== Mus musculus Serine/threonine-protein phosphatase 2A 55 kDa regulatory subunit B gamma isoform (Ppp2r2c) [Q8BG02] ==

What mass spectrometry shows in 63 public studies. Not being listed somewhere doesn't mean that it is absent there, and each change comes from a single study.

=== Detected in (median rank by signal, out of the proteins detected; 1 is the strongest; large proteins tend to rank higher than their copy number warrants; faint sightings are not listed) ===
• striatum [no. 2800 of 7200 (4 studies, 1300 to 3800)]
• frontal cortex [no. 2800 of 5400 (2 studies, 2700 to 2900)]
• cerebral cortex [no. 3200 of 6700 (8 studies, middle half 2700 to 4000)]
• brain [no. 3200 of 6300 (18 studies, middle half 2400 to 4200)]
• nucleus accumbens [no. 2900 of 5400 (1 study)]
• primary neurons [no. 3900 of 9200 (1 study)]
• corpus callosum [no. 3000 of 5100 (2 studies, 2800 to 3100)]
• cortex [no. 2700 of 4200 (1 study)]
• hippocampus [no. 3200 of 6000 (15 studies, middle half 3000 to 3600)]
• hippocampal neurons [no. 3900 of 8000 (1 study)]
• prefrontal cortex [no. 3500 of 6200 (3 studies, 2700 to 3800)]
• thalamus [no. 4300 of 8800 (1 study)]
• cerebellum [no. 4100 of 6600 (3 studies, 3600 to 4500)]
• hypothalamus [no. 4200 of 6700 (4 studies, 3000 to 4900)]
• cortical neurons [no. 4400 of 6700 (2 studies, 3400 to 5400)]

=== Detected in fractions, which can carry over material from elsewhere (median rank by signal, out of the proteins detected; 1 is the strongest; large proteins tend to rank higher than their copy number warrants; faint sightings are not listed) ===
• RAW264.7 cells, exosomes [no. 130 of 790 (1 study)]
• cerebral cortex, cytosol [no. 1300 of 8200 (1 study)]
• hippocampus, cytosol [no. 1300 of 7800 (1 study)]
• striatum, synaptosomes [no. 1300 of 7800 (1 study)]
• cerebral cortex, synaptosomes [no. 1400 of 8100 (1 study)]
• hippocampus, synaptosomes [no. 1600 of 8100 (1 study)]

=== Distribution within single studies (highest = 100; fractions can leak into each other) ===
• frontal cortex 100, hippocampus 88, striatum 73, olfactory bulb 68, down to cerebellum 50

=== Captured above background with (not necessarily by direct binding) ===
• biotinylated proteins captured from hippocampal CA1 pyramidal neurons of mice; Homer1 intrabody-TurboID vs control TurboID: 7.8x (n=4)
• immunoprecipitates from mouse hippocampus extract; anti-α5 IP vs anti-Gria2/3 control IP: 2.7x (n=4)

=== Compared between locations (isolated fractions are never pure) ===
• Mus musculus; cerebellum vs frontal cortex: 2x lower (n=8)
• Mus musculus; GFP-positive interneurons vs GFP-negative cells, both sham: quantified only in GFP+ sham (n=6)